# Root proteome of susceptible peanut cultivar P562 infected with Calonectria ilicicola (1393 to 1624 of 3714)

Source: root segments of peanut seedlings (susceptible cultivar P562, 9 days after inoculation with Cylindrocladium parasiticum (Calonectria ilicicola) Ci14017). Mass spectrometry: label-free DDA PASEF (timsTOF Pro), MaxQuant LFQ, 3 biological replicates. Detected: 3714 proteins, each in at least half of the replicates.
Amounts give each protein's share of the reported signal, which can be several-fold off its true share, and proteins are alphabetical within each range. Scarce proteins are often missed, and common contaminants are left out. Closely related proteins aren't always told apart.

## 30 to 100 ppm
{"gene_or_accession": "RYQ79442.1", "description": "importin subunit alpha-2-like"}
{"gene_or_accession": "RYQ79464.1", "description": "pathogenesis-related protein STH-2-like"}
{"gene_or_accession": "RYQ81500.1", "description": "binding partner of ACD11 1-like"}
{"gene_or_accession": "RYQ82200.1", "description": "fatty acid amide hydrolase"}
{"gene_or_accession": "RYQ83003.1", "description": "malonyl CoA-acyl carrier protein transacylase-like"}
{"gene_or_accession": "RYQ83644.1", "description": "ABC transporter F family member 4-like"}
{"gene_or_accession": "RYQ83659.1", "description": "probable carboxylesterase 1"}
{"gene_or_accession": "RYQ84053.1", "description": "methylesterase 3-like"}
{"gene_or_accession": "RYQ85106.1", "description": "transmembrane 9 superfamily member 8"}
{"gene_or_accession": "RYQ85588.1", "description": "probable acyl-activating enzyme 17, peroxisomal isoform X1"}
{"gene_or_accession": "RYQ85794.1", "description": "probable prolyl 4-hydroxylase 6"}
{"gene_or_accession": "RYQ86329.1", "description": "pentatricopeptide repeat-containing protein At4g35850, mitochondrial isoform X2"}
{"gene_or_accession": "RYQ86469.1", "description": "5-methyltetrahydropteroyltriglutamate--homocysteine methyltransferase"}
{"gene_or_accession": "RYQ86813.1", "description": "GDSL esterase/lipase 5-like"}
{"gene_or_accession": "RYQ86893.1", "description": "probable uridine nucleosidase 2"}
{"gene_or_accession": "RYQ86960.1", "description": "glutathione transferase GST 23-like"}
{"gene_or_accession": "RYQ87115.1", "description": "mannosyl-oligosaccharide 1,2-alpha-mannosidase MNS1"}
{"gene_or_accession": "RYQ87696.1", "description": "chaperonin CPN60-like 2, mitochondrial isoform X1"}
{"gene_or_accession": "RYQ90723.1", "description": "bifunctional L-3-cyanoalanine synthase/cysteine synthase D1-like isoform X1"}
{"gene_or_accession": "RYQ90760.1", "description": "probable serine/threonine protein phosphatase 2A regulatory subunit Bdelta"}
{"gene_or_accession": "RYQ90870.1", "description": "40S ribosomal protein S24-1-like"}
{"gene_or_accession": "RYQ91711.1", "description": "feruloyl CoA ortho-hydroxylase 1"}
{"gene_or_accession": "RYQ92132.1", "description": "3-isopropylmalate dehydratase large subunit-like"}
{"gene_or_accession": "RYQ92427.1", "description": "mannose/glucose-specific lectin Cramoll-like"}
{"gene_or_accession": "RYQ92629.1", "description": "peptidyl-prolyl cis-trans isomerase"}
{"gene_or_accession": "RYQ92677.1", "description": "exocyst complex component SEC8"}
{"gene_or_accession": "RYQ92803.1", "description": "endoplasmic reticulum metallopeptidase 1 isoform X1"}
{"gene_or_accession": "RYQ93086.1", "description": "TATA-binding protein-associated factor 2N-like"}
{"gene_or_accession": "RYQ93326.1", "description": "2-oxoglutarate dehydrogenase, mitochondrial-like"}
{"gene_or_accession": "RYQ93745.1", "description": "TIP41-like protein isoform X2"}
{"gene_or_accession": "RYQ93982.1", "description": "phosphoglucomutase, chloroplastic"}
{"gene_or_accession": "RYQ95267.1", "description": "primary amine oxidase-like"}
{"gene_or_accession": "RYQ96286.1", "description": "ribokinase"}
{"gene_or_accession": "RYQ97675.1", "description": "aconitate hydratase, cytoplasmic-like"}
{"gene_or_accession": "RYQ97736.1", "description": "dnaJ protein homolog"}
{"gene_or_accession": "RYQ97892.1", "description": "histone deacetylase HDT1"}
{"gene_or_accession": "RYQ98350.1", "description": "peroxiredoxin-2E, chloroplastic"}
{"gene_or_accession": "RYQ98362.1", "description": "60S ribosomal protein L28-1-like"}
{"gene_or_accession": "RYQ98390.1", "description": "clavaminate synthase-like protein At3g21360"}
{"gene_or_accession": "RYQ99028.1", "description": "probable NAD(P)H dehydrogenase (quinone) FQR1-like 3"}
{"gene_or_accession": "RYQ99651.1", "description": "HMG-Y-related protein A-like"}
{"gene_or_accession": "RYR00179.1", "description": "vacuolar protein sorting-associated protein 29"}
{"gene_or_accession": "RYR00548.1", "description": "calcium-dependent protein kinase 2-like"}
{"gene_or_accession": "RYR00787.1", "description": "NAD(P)H-dependent 6-deoxychalcone synthase-like isoform X2"}
{"gene_or_accession": "RYR00945.1", "description": "tubulin beta chain"}
{"gene_or_accession": "RYR01746.1", "description": "probable polygalacturonase"}
{"gene_or_accession": "RYR02330.1", "description": "translation initiation factor eIF-2B subunit epsilon"}
{"gene_or_accession": "RYR02407.1", "description": "probable aldo-keto reductase 1 isoform X1"}
{"gene_or_accession": "RYR02434.1", "description": "pathogenesis-related protein PR-4 isoform X2"}
{"gene_or_accession": "RYR03820.1", "description": "1,4-alpha-glucan-branching enzyme 1, chloroplastic/amyloplastic"}
{"gene_or_accession": "RYR04750.1", "description": "aspartokinase 2, chloroplastic-like isoform X2"}
{"gene_or_accession": "RYR05475.1", "description": "macro domain-containing protein XCC3184-like"}
{"gene_or_accession": "RYR05852.1", "description": "NADP-dependent glyceraldehyde-3-phosphate dehydrogenase-like"}
{"gene_or_accession": "RYR05865.1", "description": "chorismate mutase 2 isoform X1"}
{"gene_or_accession": "RYR05944.1", "description": "histidinol-phosphate aminotransferase, chloroplastic-like"}
{"gene_or_accession": "RYR06008.1", "description": "beta-fructofuranosidase, insoluble isoenzyme CWINV1-like"}
{"gene_or_accession": "RYR06444.1", "description": "tryptophan aminotransferase-related protein 4-like"}
{"gene_or_accession": "RYR07523.1", "description": "aldehyde dehydrogenase family 2 member C4-like"}
{"gene_or_accession": "RYR08159.1", "description": "sucrose synthase 7-like"}
{"gene_or_accession": "RYR10402.1", "description": "UDP-glucose 4-epimerase GEPI48"}
{"gene_or_accession": "RYR10686.1", "description": "bifunctional dTDP-4-dehydrorhamnose 3,5-epimerase/dTDP-4-dehydrorhamnose reductase"}
{"gene_or_accession": "RYR10688.1", "description": "hydroxymethylglutaryl-CoA synthase"}
{"gene_or_accession": "RYR10746.1", "description": "GDP-mannose 4,6 dehydratase 1"}
{"gene_or_accession": "RYR11316.1", "description": "brefeldin A-inhibited guanine nucleotide-exchange protein 5"}
{"gene_or_accession": "RYR11903.1", "description": "beta-glucosidase 45-like"}
{"gene_or_accession": "RYR11920.1", "description": "polyadenylate-binding protein RBP45-like"}
{"gene_or_accession": "RYR12440.1", "description": "coatomer subunit epsilon-1"}
{"gene_or_accession": "RYR13270.1", "description": "plasma membrane-associated cation-binding protein 1"}
{"gene_or_accession": "RYR13697.1", "description": "transcription factor Pur-alpha 1"}
{"gene_or_accession": "RYR14532.1", "description": "proteasome subunit alpha type-4-like"}
{"gene_or_accession": "RYR15641.1", "description": "protein SSUH2 homolog"}
{"gene_or_accession": "RYR16390.1", "description": "palmitoyl-protein thioesterase 1-like"}
{"gene_or_accession": "RYR16431.1", "description": "translation initiation factor IF-2-like"}
{"gene_or_accession": "RYR16639.1", "description": "basic leucine zipper and W2 domain-containing protein 2"}
{"gene_or_accession": "RYR16840.1", "description": "probable acyl-activating enzyme 18, peroxisomal"}
{"gene_or_accession": "RYR17669.1", "description": "acetolactate synthase small subunit 2, chloroplastic-like"}
{"gene_or_accession": "RYR18174.1", "description": "alpha-glucan water dikinase, chloroplastic"}
{"gene_or_accession": "RYR18189.1", "description": "60S ribosomal protein L27a-3"}
{"gene_or_accession": "RYR21383.1", "description": "transmembrane 9 superfamily member 12-like"}
{"gene_or_accession": "RYR21889.1", "description": "probable carboxylesterase 15"}
{"gene_or_accession": "RYR22085.1", "description": "beta-fructofuranosidase, soluble isoenzyme I-like"}
{"gene_or_accession": "RYR22144.1", "description": "purple acid phosphatase-like"}
{"gene_or_accession": "RYR22348.1", "description": "protein RETICULATA-RELATED 4, chloroplastic-like"}
{"gene_or_accession": "RYR22400.1", "description": "expansin-like A2"}
{"gene_or_accession": "RYR22556.1", "description": "delta(24)-sterol reductase"}
{"gene_or_accession": "RYR23316.1", "description": "cell division cycle protein 48 homolog"}
{"gene_or_accession": "RYR24539.1", "description": "elicitor-responsive protein 3-like"}
{"gene_or_accession": "RYR25326.1", "description": "probable prefoldin subunit 4"}
{"gene_or_accession": "RYR25419.1", "description": "RAN GTPase-activating protein 1-like"}
{"gene_or_accession": "RYR25779.1", "description": "bifunctional D-cysteine desulfhydrase/1-aminocyclopropane-1-carboxylate deaminase, mitochondrial isoform X1"}
{"gene_or_accession": "RYR26143.1", "description": "germin-like protein subfamily 1 member 13"}
{"gene_or_accession": "RYR26602.1", "description": "probable proteasome inhibitor"}
{"gene_or_accession": "RYR27266.1", "description": "vesicle-associated protein 1-2-like"}
{"gene_or_accession": "RYR27527.1", "description": "protein TIC 40, chloroplastic"}
{"gene_or_accession": "RYR28123.1", "description": "aspartic proteinase nepenthesin-2-like"}
{"gene_or_accession": "RYR29176.1", "description": "(S)-ureidoglycine aminohydrolase"}
{"gene_or_accession": "RYR29185.1", "description": "glutamate dehydrogenase A"}
{"gene_or_accession": "RYR30151.1", "description": "cytokinin dehydrogenase 3-like"}
{"gene_or_accession": "RYR30197.1", "description": "caffeoylshikimate esterase"}
{"gene_or_accession": "RYR30599.1", "description": "probable galactinol--sucrose galactosyltransferase 6"}
{"gene_or_accession": "RYR31287.1", "description": "tropinone reductase-like 3"}
{"gene_or_accession": "RYR31372.1", "description": "acetyl-CoA acetyltransferase, cytosolic 1-like"}
{"gene_or_accession": "RYR32068.1", "description": "HIPL1 protein-like"}
{"gene_or_accession": "RYR32150.1", "description": "betaine aldehyde dehydrogenase 1, chloroplastic"}
{"gene_or_accession": "RYR32580.1", "description": "glutamate dehydrogenase 1-like"}
{"gene_or_accession": "RYR32833.1", "description": "hydroxymethylglutaryl-CoA lyase, mitochondrial-like"}
{"gene_or_accession": "RYR32946.1", "description": "UDP-arabinopyranose mutase 1"}
{"gene_or_accession": "RYR33343.1", "description": "25.3 kDa vesicle transport protein"}
{"gene_or_accession": "RYR33512.1", "description": "beta-adaptin-like protein A isoform X2"}
{"gene_or_accession": "RYR34632.1", "description": "15 kDa selenoprotein"}
{"gene_or_accession": "RYR34881.1", "description": "eukaryotic translation initiation factor 2 subunit alpha"}
{"gene_or_accession": "RYR35198.1", "description": "phospho-2-dehydro-3-deoxyheptonate aldolase 1, chloroplastic-like"}
{"gene_or_accession": "RYR35780.1", "description": "40S ribosomal protein S26-2-like"}
{"gene_or_accession": "RYR36754.1", "description": "UPF0061 protein azo1574"}
{"gene_or_accession": "RYR36848.1", "description": "splicing factor 3B subunit 3-like"}
{"gene_or_accession": "RYR37017.1", "description": "diphosphomevalonate decarboxylase MVD2"}
{"gene_or_accession": "RYR38092.1", "description": "heterogeneous nuclear ribonucleoprotein 1-like"}
{"gene_or_accession": "RYR38199.1", "description": "electron transfer flavoprotein subunit beta, mitochondrial"}
{"gene_or_accession": "RYR38366.1", "description": "probable methyltransferase PMT3"}
{"gene_or_accession": "RYR39681.1", "description": "ATP-dependent Clp protease proteolytic subunit 5, chloroplastic-like"}
{"gene_or_accession": "RYR40190.1", "description": "3-hydroxyisobutyryl-CoA hydrolase 1-like isoform X1"}
{"gene_or_accession": "RYR40263.1", "description": "protein mago nashi homolog isoform X2"}
{"gene_or_accession": "RYR40317.1", "description": "glycylpeptide N-tetradecanoyltransferase 1"}
{"gene_or_accession": "RYR40586.1", "description": "IAA-amino acid hydrolase ILR1-like 4"}
{"gene_or_accession": "RYR40652.1", "description": "mitochondrial-processing peptidase subunit alpha-like"}
{"gene_or_accession": "RYR41308.1", "description": "prolyl endopeptidase-like"}
{"gene_or_accession": "RYR41318.1", "description": "L-ascorbate oxidase homolog"}
{"gene_or_accession": "RYR41454.1", "description": "4-diphosphocytidyl-2-C-methyl-D-erythritol kinase, chloroplastic"}
{"gene_or_accession": "RYR41810.1", "description": "delta-aminolevulinic acid dehydratase, chloroplastic"}
{"gene_or_accession": "RYR42040.1", "description": "pyridoxine/pyridoxamine 5-phosphate oxidase 1, chloroplastic isoform X1"}
{"gene_or_accession": "RYR42480.1", "description": "LOW QUALITY PROTEIN: beta-galactosidase 17"}
{"gene_or_accession": "RYR42529.1", "description": "LOW QUALITY PROTEIN: seed linoleate 9S-lipoxygenase-2-like"}
{"gene_or_accession": "RYR42838.1", "description": "carbamoyl-phosphate synthase large chain, chloroplastic-like"}
{"gene_or_accession": "RYR42926.1", "description": "ABC transporter F family member 1"}
{"gene_or_accession": "RYR43946.1", "description": "clustered mitochondria protein-like"}
{"gene_or_accession": "RYR44250.1", "description": "hydroquinone glucosyltransferase-like"}
{"gene_or_accession": "RYR44400.1", "description": "probable sarcosine oxidase"}
{"gene_or_accession": "RYR44419.1", "description": "COP9 signalosome complex subunit 5b-like isoform X1"}
{"gene_or_accession": "RYR44979.1", "description": "SNF1-related protein kinase regulatory subunit gamma-1"}
{"gene_or_accession": "RYR45896.1", "description": "LOW QUALITY PROTEIN: 1-aminocyclopropane-1-carboxylate oxidase-like"}
{"gene_or_accession": "RYR46299.1", "description": "mannose-1-phosphate guanylyltransferase 1"}
{"gene_or_accession": "RYR46514.1", "description": "putative ATP synthase protein YMF19"}
{"gene_or_accession": "RYR46700.1", "description": "cyanate hydratase-like"}
{"gene_or_accession": "RYR47143.1", "description": "MFP1 attachment factor 1-like"}
{"gene_or_accession": "RYR47491.1", "description": "protein CutA, chloroplastic isoform X2"}
{"gene_or_accession": "RYR47537.1", "description": "blue copper protein-like"}
{"gene_or_accession": "RYR48136.1", "description": "importin subunit beta-1"}
{"gene_or_accession": "RYR48732.1", "description": "pentatricopeptide repeat-containing protein At1g71210-like"}
{"gene_or_accession": "RYR49458.1", "description": "beta-galactosidase isoform X1"}
{"gene_or_accession": "RYR49762.1", "description": "isoflavone reductase-like protein"}
{"gene_or_accession": "RYR50745.1", "description": "coatomer subunit beta-2 isoform X1"}
{"gene_or_accession": "RYR50828.1", "description": "calcium-transporting ATPase 9, plasma membrane-type-like"}
{"gene_or_accession": "RYR51140.1", "description": "glutamate-1-semialdehyde 2,1-aminomutase, chloroplastic-like"}
{"gene_or_accession": "RYR51359.1", "description": "histone H1-like"}
{"gene_or_accession": "RYR51411.1", "description": "tryptophan synthase alpha chain"}
{"gene_or_accession": "RYR51739.1", "description": "exo-poly-alpha-D-galacturonosidase"}
{"gene_or_accession": "RYR51777.1", "description": "calcium-dependent protein kinase 32"}
{"gene_or_accession": "RYR52278.1", "description": "probable polygalacturonase isoform X1"}
{"gene_or_accession": "RYR52599.1", "description": "ER membrane protein complex subunit 2"}
{"gene_or_accession": "RYR55032.1", "description": "L-arabinokinase-like"}
{"gene_or_accession": "RYR55373.1", "description": "12-oxophytodienoate reductase 1-like"}
{"gene_or_accession": "RYR55545.1", "description": "40S ribosomal protein S28-like"}
{"gene_or_accession": "RYR55642.1", "description": "uricase-2 isozyme 2-like"}
{"gene_or_accession": "RYR56035.1", "description": "sm-like protein LSM3A"}
{"gene_or_accession": "RYR56036.1", "description": "fructose-1,6-bisphosphatase, cytosolic"}
{"gene_or_accession": "RYR56396.1", "description": "heat shock protein 90-5, chloroplastic"}
{"gene_or_accession": "RYR56556.1", "description": "endonuclease 2-like"}
{"gene_or_accession": "RYR58092.1", "description": "kunitz-type trypsin inhibitor-like 1 protein"}
{"gene_or_accession": "RYR58804.1", "description": "calcium-dependent protein kinase 3-like"}
{"gene_or_accession": "RYR58887.1", "description": "RNA-binding protein 8A-B"}
{"gene_or_accession": "RYR59085.1", "description": "putative 12-oxophytodienoate reductase 11"}
{"gene_or_accession": "RYR59111.1", "description": "uncharacterized N-acetyltransferase p20-like"}
{"gene_or_accession": "RYR59748.1", "description": "proteasome subunit beta type-4-like"}
{"gene_or_accession": "RYR60150.1", "description": "glucose-6-phosphate 1-dehydrogenase 2, chloroplastic"}
{"gene_or_accession": "RYR60154.1", "description": "40S ribosomal protein S19-1"}
{"gene_or_accession": "RYR60371.1", "description": "auxin transport protein BIG"}
{"gene_or_accession": "RYR60477.1", "description": "isoflavone 7-O-methyltransferase-like"}
{"gene_or_accession": "RYR60768.1", "description": "subtilisin-like protease Glyma18g48580"}
{"gene_or_accession": "RYR60898.1", "description": "ER membrane protein complex subunit 10"}
{"gene_or_accession": "RYR61017.1", "description": "mitogen-activated protein kinase homolog MMK2"}
{"gene_or_accession": "RYR61211.1", "description": "LOW QUALITY PROTEIN: K(+) efflux antiporter 2, chloroplastic-like"}
{"gene_or_accession": "RYR61272.1", "description": "ATP-dependent Clp protease proteolytic subunit 3, chloroplastic"}
{"gene_or_accession": "RYR62072.1", "description": "acetyl-coenzyme A carboxylase carboxyl transferase subunit alpha, chloroplastic"}
{"gene_or_accession": "RYR62532.1", "description": "glycine cleavage system H protein 2, mitochondrial"}
{"gene_or_accession": "RYR63457.1", "description": "NEDD8-activating enzyme E1 catalytic subunit"}
{"gene_or_accession": "RYR63870.1", "description": "cysteine proteinase inhibitor-like"}
{"gene_or_accession": "RYR63995.1", "description": "histidine kinase 3-like"}
{"gene_or_accession": "RYR64116.1", "description": "LOW QUALITY PROTEIN: transmembrane protein 214-B-like"}
{"gene_or_accession": "RYR64197.1", "description": "V-type proton ATPase subunit F"}
{"gene_or_accession": "RYR64446.1", "description": "endoplasmic reticulum-Golgi intermediate compartment protein 3-like"}
{"gene_or_accession": "RYR64468.1", "description": "alternative oxidase 3, mitochondrial-like"}
{"gene_or_accession": "RYR64736.1", "description": "40S ribosomal protein S2-4-like"}
{"gene_or_accession": "RYR64825.1", "description": "serine/threonine-protein kinase STY46"}
{"gene_or_accession": "RYR64826.1", "description": "transmembrane emp24 domain-containing protein p24delta9-like"}
{"gene_or_accession": "RYR65770.1", "description": "bifunctional riboflavin kinase/FMN phosphatase isoform X1"}
{"gene_or_accession": "RYR65848.1", "description": "malate dehydrogenase, glyoxysomal"}
{"gene_or_accession": "RYR65859.1", "description": "peptide methionine sulfoxide reductase B5-like"}
{"gene_or_accession": "RYR66187.1", "description": "ras-related protein RABC1"}
{"gene_or_accession": "RYR66510.1", "description": "40S ribosomal protein S11-like"}
{"gene_or_accession": "RYR66544.1", "description": "glutathione S-transferase T1-like isoform X1"}
{"gene_or_accession": "RYR66554.1", "description": "tubulin beta-1 chain"}
{"gene_or_accession": "RYR67186.1", "description": "gamma-soluble NSF attachment protein-like"}
{"gene_or_accession": "RYR67391.1", "description": "probable glutathione S-transferase"}
{"gene_or_accession": "RYR68507.1", "description": "early nodulin-like protein 3"}
{"gene_or_accession": "RYR68513.1", "description": "electron transfer flavoprotein subunit alpha, mitochondrial"}
{"gene_or_accession": "RYR68997.1", "description": "probable calcium-binding protein CML49"}
{"gene_or_accession": "RYR69365.1", "description": "BAG family molecular chaperone regulator 7 isoform X1"}
{"gene_or_accession": "RYR69578.1", "description": "NADH dehydrogenase [ubiquinone] iron-sulfur protein 6, mitochondrial"}
{"gene_or_accession": "RYR70201.1", "description": "ras-related protein Rab11C"}
{"gene_or_accession": "RYR70238.1", "description": "mitochondrial import inner membrane translocase subunit TIM9"}
{"gene_or_accession": "RYR70344.1", "description": "protein disulfide isomerase-like 5-1"}
{"gene_or_accession": "RYR71164.1", "description": "pyruvate kinase isozyme A, chloroplastic-like"}
{"gene_or_accession": "RYR71408.1", "description": "phosphoribosylamine--glycine ligase"}
{"gene_or_accession": "RYR71472.1", "description": "putative phosphatidylglycerol/phosphatidylinositol transfer protein DDB_G0282179"}
{"gene_or_accession": "RYR71718.1", "description": "ABC transporter C family member 4-like"}
{"gene_or_accession": "RYR71962.1", "description": "synaptotagmin-5"}
{"gene_or_accession": "RYR72441.1", "description": "ERBB-3 BINDING PROTEIN 1-like isoform X1"}
{"gene_or_accession": "RYR72765.1", "description": "small nuclear ribonucleoprotein SmD3b-like"}
{"gene_or_accession": "RYR72799.1", "description": "protein FAR-RED ELONGATED HYPOCOTYL 3-like"}
{"gene_or_accession": "RYR73452.1", "description": "serine carboxypeptidase-like 45"}
{"gene_or_accession": "RYR74415.1", "description": "dolichyl-diphosphooligosaccharide--protein glycosyltransferase subunit 2-like isoform X4"}
{"gene_or_accession": "RYR76284.1", "description": "LOW QUALITY PROTEIN: pyruvate, phosphate dikinase, chloroplastic-like"}
{"gene_or_accession": "RYR76415.1", "description": "lipoamide acyltransferase component of branched-chain alpha-keto acid dehydrogenase complex,mitochondrial"}
{"gene_or_accession": "RYR76459.1", "description": "acetate/butyrate--CoA ligase AAE7, peroxisomal"}
{"gene_or_accession": "RYR76753.1", "description": "116 kDa U5 small nuclear ribonucleoprotein component-like"}
{"gene_or_accession": "RYR77204.1", "description": "peroxidase N-like"}
{"gene_or_accession": "RYR77324.1", "description": "eukaryotic translation initiation factor 3 subunit K"}
{"gene_or_accession": "RYR78455.1", "description": "cytochrome c oxidase subunit 6a, mitochondrial-like"}
{"gene_or_accession": "RYR79094.1", "description": "alpha-mannosidase-like"}
{"gene_or_accession": "RYR79726.1", "description": "uridine kinase-like protein 3"}
{"gene_or_accession": "RYR79877.1", "description": "syntaxin-52-like"}
{"gene_or_accession": "RYR80016.1", "description": "bifunctional epoxide hydrolase 2"}